# Macaca fascicularis Amino acid transporter (SLC1A3)

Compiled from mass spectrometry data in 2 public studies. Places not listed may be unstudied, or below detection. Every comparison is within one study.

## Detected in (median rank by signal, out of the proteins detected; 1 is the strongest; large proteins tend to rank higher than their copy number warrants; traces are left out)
• cerebral cortex | no. 160 of 5300 (1 study)
• spinal cord | no. 350 of 5200 (1 study)

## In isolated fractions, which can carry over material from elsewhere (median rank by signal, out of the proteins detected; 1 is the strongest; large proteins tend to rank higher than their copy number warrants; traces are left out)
• cerebral cortex, synaptosomes | no. 330 of 7900 (1 study)